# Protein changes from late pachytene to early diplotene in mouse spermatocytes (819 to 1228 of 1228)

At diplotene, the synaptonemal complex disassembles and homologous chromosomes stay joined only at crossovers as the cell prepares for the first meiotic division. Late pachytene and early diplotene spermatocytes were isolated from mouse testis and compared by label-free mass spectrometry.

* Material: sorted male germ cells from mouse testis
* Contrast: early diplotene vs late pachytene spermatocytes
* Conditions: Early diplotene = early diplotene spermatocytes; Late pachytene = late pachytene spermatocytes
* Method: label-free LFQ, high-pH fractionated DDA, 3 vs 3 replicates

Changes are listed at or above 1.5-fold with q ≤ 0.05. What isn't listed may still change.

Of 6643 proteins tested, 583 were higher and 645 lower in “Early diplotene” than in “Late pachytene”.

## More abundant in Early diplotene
Gene	Fold	Replicates agreeing	q
Trp53i11	1.8×	3/3	0.02
ODAD3	1.8×	3/3	0.01
Psd3	1.8×	3/3	0.03
Dynlt2	1.8×	3/3	0.008
Sgk3	1.8×	3/3	0.005
Mapk3	1.8×	3/3	0.0006
Odad1	1.8×	3/3	0.005
Tox4	1.8×	3/3	0.0002
Msrb3	1.8×	3/3	0.0005
Tdrd7	1.8×	3/3	8e-05
Me1	1.8×	3/3	0.0001
Psma2	1.8×	3/3	0.0004
Mthfd2l	1.8×	3/3	0.04
Tmem260	1.8×	3/3	0.02
Selenot	1.8×	3/3	0.02
Sec62	1.8×	3/3	0.005
Psph	1.8×	3/3	0.003
Smco2	1.8×	3/3	0.01
Exd1	1.8×	3/3	0.0007
Mtatp8	1.8×	3/3	0.002
Mblac1	1.8×	3/3	0.008
Fam135a	1.8×	3/3	0.0007
Ilvbl	1.8×	3/3	0.008
Gdpd4	1.8×	3/3	0.007
Gng13	1.8×	3/3	0.03
Atg13	1.8×	3/3	0.003
Znf608	1.8×	3/3	0.02
Mrpl27	1.8×	3/3	0.03
Galt	1.8×	3/3	0.01
Catsperg1	1.8×	3/3	0.03
Hycc1	1.8×	3/3	0.0007
Tuba1a	1.7×	3/3	0.006
Actl7b	1.7×	3/3	0.002
Gkap1	1.7×	3/3	0.0002
Tor1a	1.7×	3/3	0.008
Daam1	1.7×	3/3	0.03
Gk2	1.7×	3/3	0.001
Pofut2	1.7×	3/3	0.003
Pex39	1.7×	3/3	0.02
Fyco1	1.7×	3/3	0.0001
Hmgcr	1.7×	3/3	0.03
Tekt1	1.7×	3/3	0.02
Ttc23	1.7×	3/3	0.04
B3glct	1.7×	3/3	0.02
Fchsd2	1.7×	3/3	0.001
Ado	1.7×	3/3	0.0007
Mtif3	1.7×	3/3	0.01
Ccdc40	1.7×	3/3	0.03
Rce1	1.7×	3/3	0.02
Rsph14	1.7×	3/3	0.04
Tmsb4x	1.7×	3/3	0.008
Rasl2-9	1.7×	3/3	0.03
Rab6a	1.7×	3/3	0.0004
Nme4	1.7×	3/3	0.004
Sdhc	1.7×	3/3	0.0001
Ppa2	1.7×	3/3	0.0002
Hrob	1.7×	3/3	0.009
Sirt5	1.7×	3/3	0.005
Aurkc	1.7×	3/3	0.005
Phf2	1.7×	3/3	0.0007
Ppp1r2	1.7×	3/3	0.0007
Arel1	1.7×	3/3	0.04
Osbpl1a	1.7×	3/3	0.02
Acyp2	1.7×	3/3	0.02
Spag16	1.7×	3/3	0.0002
Cfap161	1.7×	3/3	0.001
Dnah17	1.7×	3/3	0.0005
Fahd2a	1.7×	3/3	0.008
Snrpg	1.7×	3/3	0.009
Fam107b	1.7×	3/3	0.0001
Cep95	1.7×	3/3	0.02
Dnah8	1.7×	3/3	0.02
Strada	1.7×	3/3	0.003
Zpbp	1.7×	3/3	0.006
Gga2	1.7×	3/3	0.002
Macrod1	1.7×	3/3	0.01
Spats1	1.7×	3/3	0.0006
Trpc4ap	1.7×	3/3	0.008
Mpdu1	1.7×	3/3	0.02
Znf76	1.7×	3/3	0.01
Pcnp	1.7×	3/3	0.03
Adam32	1.7×	3/3	0.005
Spata1	1.7×	3/3	0.01
Adissp	1.6×	3/3	0.0003
Fam118a	1.6×	3/3	0.0004
Pi4k2b	1.6×	3/3	0.02
Ift57	1.6×	3/3	0.001
Vps72	1.6×	3/3	0.04
Vps13a	1.6×	3/3	0.0001
Prmt6	1.6×	3/3	0.03
Sdf2l1	1.6×	3/3	0.0002
Tg	1.6×	3/3	0.009
Srsf7	1.6×	3/3	0.0009
Ppp1cc	1.6×	3/3	0.002
Akap12	1.6×	3/3	0.002
Prkar1a	1.6×	3/3	0.0003
Majin	1.6×	3/3	0.006
Kif9	1.6×	3/3	0.04
Atox1	1.6×	3/3	0.0003
Mb21d2	1.6×	3/3	0.05
Dad1	1.6×	3/3	0.006
Mllt10	1.6×	3/3	0.0008
Ubl3	1.6×	3/3	0.003
Ppp2r5a	1.6×	2/2	0.03
Tkfc	1.6×	3/3	0.0004
Mfn2	1.6×	3/3	0.006
Q8BN57	1.6×	2/2	0.05
Cwc25	1.6×	3/3	0.04
Plekhh1	1.6×	3/3	0.01
Fahd1	1.6×	3/3	0.001
Dynlt1	1.6×	3/3	0.02
Arfip2	1.6×	3/3	0.01
Vdac2	1.6×	3/3	0.0002
Retreg2	1.6×	3/3	0.0006
Phpt1	1.6×	3/3	0.0004
Ift22	1.6×	3/3	0.0002
Chmp2a	1.6×	3/3	0.001
Spag17	1.6×	3/3	0.0002
Enpp4	1.6×	3/3	0.02
Immp1l	1.6×	3/3	0.04
Ccny	1.6×	3/3	0.002
Ccdc65	1.6×	3/3	0.0003
Ndufaf5	1.6×	3/3	0.002
Banf1	1.6×	3/3	0.001
Cdk2	1.6×	3/3	0.0002
Gopc	1.6×	3/3	0.0008
Cetn4	1.6×	3/3	0.02
Thtpa	1.6×	3/3	0.003
Firrm	1.6×	3/3	0.005
Psip1	1.6×	3/3	0.0002
Rfx2	1.6×	3/3	0.001
Nkap	1.6×	3/3	0.01
Ddx25	1.6×	3/3	0.0001
Morn5	1.6×	3/3	0.02
Cyb5a	1.6×	3/3	0.02
Gabarap/Gabarapl1	1.6×	3/3	0.005
Hnrnpa0	1.6×	3/3	0.001
Pnma5	1.6×	3/3	0.01
Eif4a3	1.6×	3/3	0.0002
Pcbp1	1.6×	3/3	0.0003
Chmp1b1	1.6×	3/3	0.004
Hk1	1.6×	3/3	0.0008
Lman2l	1.6×	3/3	0.01
Jpt1	1.6×	3/3	0.002
Ddost	1.6×	3/3	0.0002
Map7	1.6×	3/3	0.006
Spata6	1.6×	3/3	0.03
Slc30a6	1.6×	3/3	0.02
Lmtk2	1.6×	3/3	0.02
H1-2	1.6×	3/3	0.0002
Pla2g6	1.6×	3/3	0.03
Bank1	1.6×	3/3	0.001
Rpl30	1.6×	3/3	0.002
Gnb1l	1.6×	3/3	0.04
Nosip	1.6×	3/3	0.002
Rnps1	1.6×	3/3	0.0002
Ccdc39	1.6×	3/3	0.007
Ndufc2	1.6×	3/3	0.006
Tsnaxip1	1.6×	3/3	0.01
Nxn	1.6×	3/3	0.0002
Rida	1.5×	3/3	0.02
Rprd1b	1.5×	3/3	0.001
Ssh2	1.5×	3/3	0.0003
Aars2	1.5×	3/3	0.0007
Lztr1	1.5×	3/3	0.007
Atp5if1	1.5×	3/3	0.02
Rps23	1.5×	3/3	0.01
Shroom3	1.5×	3/3	0.01
Crybg3	1.5×	3/3	0.0003
Atl1	1.5×	3/3	0.002
Mrfap1	1.5×	3/3	0.02
Larp1	1.5×	3/3	0.0002
Ankrd13a	1.5×	3/3	0.0006
Apba1	1.5×	3/3	0.001
Cep131	1.5×	3/3	0.0003
Dbil5	1.5×	3/3	0.002
Adam2	1.5×	3/3	0.001
Rusf1	1.5×	3/3	0.03
Elavl1	1.5×	3/3	0.0002
Tyk2	1.5×	3/3	0.04
Foxj1	1.5×	3/3	0.04
Rpl15	1.5×	3/3	0.001
Asb3	1.5×	3/3	0.03
Mib1	1.5×	3/3	0.007
Paip1	1.5×	3/3	0.0004
Stxbp2	1.5×	3/3	0.001
Bod1	1.5×	3/3	0.003
Lrrc71	1.5×	3/3	0.01
Gstm2	1.5×	3/3	0.0005
Sco1	1.5×	3/3	0.03
Trim24	1.5×	3/3	0.001
Hspa2	1.5×	3/3	0.0007
Mrps5	1.5×	3/3	0.006
Pebp4	1.5×	3/3	0.005
Odad2	1.5×	3/3	0.03
Mylk	1.5×	3/3	0.008
Cyct	1.5×	3/3	0.0008
Plpbp	1.5×	3/3	0.0007
Zfp62	1.5×	3/3	0.02
Tekt4	1.5×	3/3	0.004
Galnt3	1.5×	3/3	0.01
Fndc3a	1.5×	3/3	0.01
Dnajb3	1.5×	3/3	0.02
Dr1	1.5×	3/3	0.0007
Zan	1.5×	3/3	0.03
Sesn3	1.5×	3/3	0.01
Qpctl	1.5×	3/3	0.02
Gtf2a2	1.5×	3/3	0.01
Echs1	1.5×	3/3	0.006
Ica1l	1.5×	3/3	0.01
Ldhc	1.5×	3/3	0.0002
Dync1i2	1.5×	3/3	0.001
Arsa	1.5×	3/3	0.04
Chkb	1.5×	3/3	0.0004
Mon1b	1.5×	3/3	0.01
Tbc1d12	1.5×	3/3	0.003
Acaa2	1.5×	3/3	0.01

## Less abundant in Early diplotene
Symbol	Fold	Replicates agreeing	q
Swi5	1.8×	3/3	0.006
FAM120A	1.8×	3/3	0.006
Ufm1	1.8×	3/3	0.02
Utp6	1.8×	3/3	0.02
Znf629	1.8×	3/3	0.02
Irf3	1.8×	3/3	0.001
Dctn6	1.7×	3/3	0.006
Nol7	1.7×	3/3	0.005
Man2b1	1.7×	3/3	0.02
Ube2e1	1.7×	3/3	0.003
Hormad2	1.7×	3/3	0.0007
Rrp12	1.7×	3/3	0.0006
Kif22	1.7×	3/3	0.0002
Suz12	1.7×	3/3	0.0007
Cfap210	1.7×	3/3	0.006
Armh3	1.7×	3/3	0.006
Coq8a	1.7×	3/3	0.02
Mtmr14	1.7×	3/3	0.04
Cep70	1.7×	3/3	0.001
Ccdc25	1.7×	3/3	0.002
Ogg1	1.7×	3/3	0.004
Thap12	1.7×	3/3	0.003
Gart	1.7×	3/3	0.0002
Slc16a10	1.7×	3/3	0.02
Mapk8ip3	1.7×	3/3	0.001
Rpl36a	1.7×	3/3	0.002
Hprt1	1.7×	3/3	0.0001
Sycp1	1.7×	3/3	0.0002
Pdcl	1.7×	3/3	0.01
Kif20b	1.7×	3/3	0.0003
Atg2a	1.7×	3/3	0.008
Ndufaf6	1.7×	3/3	0.009
Ppfibp2	1.7×	3/3	0.05
Aar2	1.7×	3/3	0.02
Kras	1.7×	2/2	0.03
Stoml2	1.7×	3/3	0.002
Gpkow	1.7×	3/3	0.03
Stard5	1.7×	3/3	0.03
Kctd9	1.7×	2/2	0.04
Surf1	1.7×	3/3	0.03
Wasf1	1.7×	3/3	0.02
Hormad1	1.7×	3/3	0.0002
Snx12	1.7×	3/3	0.01
Pls1	1.7×	3/3	0.02
B3galnt1	1.7×	3/3	0.002
Nadk	1.7×	3/3	0.01
Sqstm1	1.7×	3/3	0.001
Rps27l/Rps27	1.7×	3/3	0.002
Timeless	1.7×	3/3	0.001
Ddx56	1.7×	3/3	0.005
Dhodh	1.7×	3/3	0.008
Ghitm	1.7×	3/3	0.04
Ikbip	1.7×	3/3	0.009
Ints12	1.7×	3/3	0.002
Sts	1.7×	3/3	0.04
Wdr46	1.7×	3/3	0.001
Arhgef12	1.7×	3/3	0.04
Add3	1.7×	3/3	0.002
Pum3	1.7×	3/3	0.001
Hltf	1.7×	2/2	0.03
Mta3	1.7×	3/3	0.01
Nop2	1.7×	3/3	0.0002
Klhl9	1.7×	3/3	0.03
Kdm3b	1.7×	3/3	0.0004
Obi1	1.7×	3/3	0.005
Kat8	1.7×	3/3	0.003
Zc3h8	1.7×	3/3	0.001
Slc27a2	1.7×	3/3	0.01
Pdcd5	1.6×	3/3	0.001
Adprs	1.6×	3/3	0.03
Trappc14	1.6×	3/3	0.02
Fbxw11	1.6×	3/3	0.003
Ddb2	1.6×	3/3	0.05
Agfg2	1.6×	3/3	0.05
Polr1b	1.6×	3/3	0.004
Esf1	1.6×	3/3	0.0009
Six6os1	1.6×	3/3	0.001
Ticrr	1.6×	3/3	0.01
Uri1	1.6×	3/3	0.01
Dcaf1	1.6×	3/3	0.0003
Pwp2	1.6×	3/3	0.002
Kcmf1	1.6×	3/3	0.02
Tcp11l2	1.6×	3/3	0.03
Btf3	1.6×	3/3	0.001
Usp1	1.6×	3/3	0.002
Unc119b	1.6×	3/3	0.004
Ska2	1.6×	3/3	0.01
Tab1	1.6×	3/3	0.009
Rbpj	1.6×	3/3	0.01
Rnf166	1.6×	3/3	0.02
Gfpt1	1.6×	3/3	0.0001
Phtf1	1.6×	3/3	0.009
Taf1a	1.6×	3/3	0.005
Nat10	1.6×	3/3	0.0004
Znf654	1.6×	3/3	0.02
Krcc1	1.6×	3/3	0.04
Uimc1	1.6×	3/3	0.002
Grk2	1.6×	3/3	0.03
Coro7	1.6×	3/3	0.01
Cdan1	1.6×	3/3	0.005
Diaph3	1.6×	3/3	0.001
Ncaph2	1.6×	3/3	0.01
Lsm14a	1.6×	3/3	0.001
Fam234b	1.6×	3/3	0.01
Oat	1.6×	3/3	0.0004
Gmeb2	1.6×	3/3	0.03
Polr3c	1.6×	3/3	0.0008
Dtnb	1.6×	3/3	0.02
Wdr44	1.6×	3/3	0.03
Spart	1.6×	3/3	0.001
Rrn3	1.6×	3/3	0.01
Ndufb7	1.6×	3/3	0.01
Ahcyl1	1.6×	3/3	0.002
Khdc4	1.6×	3/3	0.01
Wdr75	1.6×	3/3	0.003
Gtpbp2	1.6×	3/3	0.05
Btbd1	1.6×	3/3	0.02
Tmprss12	1.6×	3/3	0.01
Acrbp	1.6×	3/3	0.03
Kdm5b	1.6×	3/3	0.0005
Ubfd1	1.6×	3/3	0.02
Ptp4a2	1.6×	3/3	0.02
Ngdn	1.6×	3/3	0.002
Zwint	1.6×	3/3	0.02
Znrd2	1.6×	3/3	0.0002
Fbxl20	1.6×	3/3	0.008
Pcgf5	1.6×	3/3	0.003
Glce	1.6×	3/3	0.02
Zranb2	1.6×	3/3	0.0009
Slc25a1	1.6×	3/3	0.003
Ahctf1	1.6×	3/3	0.0008
Prss50	1.6×	3/3	0.009
Rnf7	1.6×	3/3	0.004
Q8BGC1	1.6×	3/3	0.03
Prorp	1.6×	3/3	0.02
Cnot8	1.6×	3/3	0.005
Fam117b	1.6×	3/3	0.01
Psap	1.6×	3/3	0.0002
Thoc6	1.6×	3/3	0.005
Serinc3	1.6×	2/2	0.05
Wdr18	1.6×	3/3	0.003
Tspyl4	1.6×	2/2	0.04
Wdr74	1.6×	3/3	0.003
Uhrf2	1.6×	3/3	0.008
Natd1	1.6×	3/3	0.02
Ifi30	1.5×	3/3	0.02
Phkg2	1.5×	3/3	0.03
Wdr55	1.5×	3/3	0.02
Rsrc1	1.5×	3/3	0.001
Snu13	1.5×	3/3	0.0007
Etv3	1.5×	2/2	0.05
Dbt	1.5×	3/3	0.01
Ncapg2	1.5×	3/3	0.001
Rcl1	1.5×	3/3	0.001
Bap1	1.5×	3/3	0.04
Seh1l	1.5×	3/3	0.001
Otud6a	1.5×	3/3	0.003
Sprtn	1.5×	3/3	0.0006
Mapk1	1.5×	3/3	0.0004
Mks1	1.5×	3/3	0.005
Specc1	1.5×	3/3	0.04
Sec13	1.5×	3/3	0.0002
Mtor	1.5×	3/3	0.004
Nle1	1.5×	3/3	0.006
Max	1.5×	3/3	0.02
Cep43	1.5×	3/3	0.0009
Gpr107	1.5×	3/3	0.04
Uqcr10	1.5×	3/3	0.002
Nol11	1.5×	3/3	0.006
Adam5	1.5×	3/3	0.03
Ift27	1.5×	3/3	0.002
Map7d2	1.5×	3/3	0.02
Faap20	1.5×	3/3	0.03
Znf106	1.5×	3/3	0.02
Coq8b	1.5×	3/3	0.03
Fnip1	1.5×	3/3	0.001
H2bc7/H2bc12/Hist1h2bp/…	1.5×	3/3	0.003
Nop14	1.5×	3/3	0.0009
Taf1b	1.5×	3/3	0.04
Ammecr1l	1.5×	3/3	0.02
Znf830	1.5×	3/3	0.002
Hint1	1.5×	3/3	0.05
Smap1	1.5×	3/3	0.02
Vti1b	1.5×	3/3	0.001
G6pdx	1.5×	3/3	0.01
Spdl1	1.5×	3/3	0.01
Exd2	1.5×	3/3	0.0003
Zc2hc1a	1.5×	3/3	0.02
Myl6b	1.5×	3/3	0.002
Ramac	1.5×	3/3	0.006
Ccdc88b	1.5×	3/3	0.01
Cd2ap	1.5×	3/3	0.002
Epb41l5	1.5×	3/3	0.006